**Pro-Glu**

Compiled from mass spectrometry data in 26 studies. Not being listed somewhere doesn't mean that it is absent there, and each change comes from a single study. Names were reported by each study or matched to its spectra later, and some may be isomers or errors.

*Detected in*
- infected red blood cells (Plasmodium falciparum with Homo sapiens); 12 studies
- cecal contents (Mus musculus); 2 studies
- jejunum lumen (Homo sapiens); 1 study
- intestinal lumen (Homo sapiens); 1 study
- stool (Homo sapiens); 1 study
- A549 cells (Homo sapiens); 1 study
- A549 cells (Homo sapiens with Rickettsia parkeri); 1 study
- red blood cells (Homo sapiens); 1 study
- urine (Homo sapiens); 1 study
- stress erythroid progenitors (Mus musculus); 1 study
- cecal contents (Mus musculus with Eggerthella lenta); 1 study
- large intestine contents (Mus musculus); 1 study
- large intestine contents (Mus musculus with Eggerthella lenta); 1 study
- small intestine contents (Mus musculus); 1 study
- small intestine contents (Mus musculus with Eggerthella lenta); 1 study
- feces (Mus musculus); 1 study
- CD8+ T cells (Mus musculus); 1 study
- cultured cells (Plasmodium falciparum); 1 study
- infected red blood cells (Plasmodium falciparum); 1 study
- hippocampus (Rattus norvegicus); 1 study

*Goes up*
- colorectal cancer vs healthy controls [human feces]: 2.3x (n=30)

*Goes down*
- Pgd knockout vs Pgd flox/flox control [activated splenic CD8+ T cells from mice, cultured 24 h with anti-CD3, anti-CD28 and IL-2]: 2.5x (n=3)
- indolmycin vs untreated, 68 h after drug administration (second cycle, 24 hpi) [P. falciparum 3D7-infected human erythrocyte cultures]: 1.6x (n=3)
- indolmycin vs untreated, 78 h after drug administration (second cycle, 34 hpi) [P. falciparum 3D7-infected human erythrocyte cultures]: 2.7x (n=3)
- MMV019721 (10x IC50, 2.5 h) vs untreated [magnetically enriched Plasmodium falciparum 3D7-infected human red blood cells in culture]: 1.8x (n=6)
- MMV084978 (10x IC50, 2.5 h) vs untreated [magnetically enriched Plasmodium falciparum 3D7-infected human red blood cells in culture]: 1.5x (n=6)
- MLN0128 (10x IC50, 2.5 h) vs untreated [MACS-purified trophozoite-stage Plasmodium falciparum 3D7-infected human red blood cells]: 3x (n=3)
- halofuginone (10x IC50, 2.5 h) vs no drug [purified 3D7 Plasmodium falciparum-infected human red blood cells]: 1.9x (n=3)
- MMV1081413 (10x IC50, 2.5 h) vs no drug [purified 3D7 Plasmodium falciparum-infected human red blood cells]: 1.8x (n=3)
- MMV1578884 (10x IC50, 2.5 h) vs no drug [purified 3D7 Plasmodium falciparum-infected human red blood cells]: 2.2x (n=3)
- TCMDC-124553 (10x IC50, 2.5 h) vs no drug [purified 3D7 Plasmodium falciparum-infected human red blood cells]: 1.8x (n=3)
- AZD0156 (10x IC50, 2.5 h) vs no drug [magnetically purified Plasmodium falciparum 3D7-infected red blood cells]: 3.1x (n=3)
- ZY19489 (10x IC50, 2.5 h) vs no drug [MACS-purified trophozoite-stage Plasmodium falciparum 3D7 infected red blood cells]: 1.7x (n=3)
- ZY19489 (10x IC50, 2.5 h) vs no drug [MACS-purified trophozoite-stage Plasmodium falciparum Dd2 infected red blood cells]: 5.5x (n=3)
- tadalafil analogue compound 19 (10x IC50, 2.5 h) vs DMSO [magnet-purified Plasmodium falciparum 3D7-infected human red blood cells]: 12x (n=3, technical repeats)
- tadalafil analogue compound 33 (10x IC50, 2.5 h) vs DMSO [magnet-purified Plasmodium falciparum 3D7-infected human red blood cells]: 2.9x (n=3, technical repeats)
- tadalafil analogue compound 35 (10x IC50, 2.5 h) vs DMSO [magnet-purified Plasmodium falciparum 3D7-infected human red blood cells]: 6.2x (n=3, technical repeats)
- tadalafil analogue compound 4 (10x IC50, 2.5 h) vs DMSO [magnet-purified Plasmodium falciparum 3D7-infected human red blood cells]: 8.4x (n=3, technical repeats)
- 8TTE vs DMSO control [MACS-purified Plasmodium falciparum 3D7 infected human red blood cells at about 24 h post-invasion]: 5x (n=9)
- artemisinin vs DMSO control [MACS-purified Plasmodium falciparum 3D7 infected human red blood cells at about 24 h post-invasion]: 6.6x (n=9)